# Rattus norvegicus Ddx58 – DEAD (Asp-Glu-Ala-Asp) box polypeptide 58 (Predicted) [D4ADT5]

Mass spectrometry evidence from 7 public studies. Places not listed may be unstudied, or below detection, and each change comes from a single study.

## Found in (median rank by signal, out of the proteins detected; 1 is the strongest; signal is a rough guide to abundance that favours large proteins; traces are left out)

- cardiomyocytes  rank 1100 of 5500 (1 study)
- neurointermediate lobe of pituitary  rank 1600 of 7400 (2 studies, 1400 to 1800)
- heart left ventricle  rank 1700 of 3300 (1 study)
- heart  rank 2500 of 6700 (1 study)
- right ventricle  rank 3100 of 5300 (1 study)
- left atrium  rank 3200 of 5600 (1 study)
- left ventricle  rank 3200 of 5400 (1 study)
- right atrium  rank 3300 of 5700 (1 study)

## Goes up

- Tbx18 transduction vs GFP transduction — neonatal rat ventricular myocytes in culture — 2.5× (n=5)